CHS1 – Chitin synthase 1, Saccharomyces cerevisiae

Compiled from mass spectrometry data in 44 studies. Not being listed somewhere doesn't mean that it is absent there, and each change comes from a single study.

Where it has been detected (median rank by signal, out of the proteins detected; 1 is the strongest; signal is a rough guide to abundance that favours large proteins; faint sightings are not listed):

cultured cells [#1700 of 3800 (34 studies, middle half 1500 to 2400)]

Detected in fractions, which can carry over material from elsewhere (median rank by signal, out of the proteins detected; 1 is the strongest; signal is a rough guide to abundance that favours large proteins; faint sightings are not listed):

cultured cells, ER membranes, Rtn1 immunoisolation [#200 of 2300 (1 study)]
cultured cells, carbonate-washed membranes [#260 of 2900 (1 study)]
cultured cells, ER membranes, Elo3 immunoisolation [#240 of 2100 (1 study)]
cultured cells, chromatin [#450 of 4300 (2 studies, 410 to 490)]
cultured cells, crude membranes [#690 of 3500 (1 study)]
cultured cells, mitochondria [#670 of 3000 (1 study)]
cultured cells, vacuolar membrane [#660 of 2600 (1 study)]
cultured cells, insoluble fraction [#910 of 3200 (2 studies, 900 to 920)]
cultured cells, 12,000 g pellet [#1000 of 3600 (1 study)]

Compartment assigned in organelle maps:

plasma membrane [yeast cells]

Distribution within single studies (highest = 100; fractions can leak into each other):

fractions of cultured cells: carbonate-washed membranes 100, ER membranes, Rtn1 immunoisolation 73, crude membranes 47, whole 20
fractions of cultured cells: 12,000 g pellet 100, 6,000 g pellet 84, 1,000 g pellet 63, 3,000 g pellet 59, down to 78,000 g pellet 2

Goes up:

wild-type Saccharomyces cerevisiae cells grown in SCD medium | tunicamycin (4 h) vs untreated | 2× (n=4)
wild-type Saccharomyces cerevisiae cells grown in SCD medium | tunicamycin (4 h) vs untreated, in rpn4 deletion cells | 1.8× (n=4)
whole-cell homogenate of Saccharomyces cerevisiae (strain SSY122) cells grown in SCD medium | 2 ug/ml tunicamycin (3 h) vs untreated | 1.7× (n=3)
vacuoles isolated from Saccharomyces cerevisiae cells | vps1 deletion vs wild type | 2.8× (n=3)

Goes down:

chromatin fraction of alpha-factor G1-arrested Saccharomyces cerevisiae cells | Zeocin vs untreated, in wild-type cells | 1.3× (n=3)
clarified lysate of Saccharomyces cerevisiae BY4742 cells from log-phase culture | desiccated and rehydrated soluble fraction vs total lysate | 1.9× (n=3)

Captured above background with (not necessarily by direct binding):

anti-GFP pull-downs of Get3-TEV-GFP from Saccharomyces cerevisiae cells | Get3 D57E pull-down vs Get3 D57E F190D I193D (client-binding-deficient) pull-down | 14× (n=3)

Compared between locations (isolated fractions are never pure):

Saccharomyces cerevisiae cells expressing Elo3 bait grown in SCD complete medium | Elo3-isolated ER membranes vs whole cell lysate | 11× higher (n=3)
Saccharomyces cerevisiae cells expressing Rtn1 bait grown in SCD complete medium | Rtn1-isolated ER membranes vs whole cell lysate | 12× higher (n=3)

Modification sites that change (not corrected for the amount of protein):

S270 phosphorylation (P08004): Saccharomyces cerevisiae BY4741 cells | starvation vs exponential growth | 6.2× lower (n=2)
S287 phosphorylation (P08004): Saccharomyces cerevisiae cells grown in SD medium | 8 days of starvation vs exponential growth, both untreated | quantified only in day 8 untreated (n=3)
S29 phosphorylation (P08004): Saccharomyces cerevisiae wild-type cells grown in synthetic dextrose complete medium | nitrogen starvation vs exponential growth, wild type | 1.6× higher (n=6)
S29 phosphorylation (P08004): Saccharomyces cerevisiae BY4741 cells | starvation vs exponential growth | 2.2× higher (n=2)
S318 phosphorylation (P08004): Saccharomyces cerevisiae wild-type cells grown in synthetic dextrose complete medium | nitrogen starvation vs exponential growth, wild type | 1.7× higher (n=6)
S318 phosphorylation (P08004): Saccharomyces cerevisiae BY4741 cells | starvation vs exponential growth | quantified only in Exponential (n=2)
S346 phosphorylation (P08004): Saccharomyces cerevisiae wild-type cells grown in synthetic dextrose complete medium | nitrogen starvation vs exponential growth, wild type | 2.8× lower (n=6)
S35 phosphorylation (P08004): Saccharomyces cerevisiae cells grown in SD medium | PKA inhibitor vs untreated, in exponential growth | 3.5× higher (n=3)
S35 phosphorylation (P08004): Saccharomyces cerevisiae cells grown in SD medium | heat shock vs exponential growth, both untreated | 3.8× higher (n=3)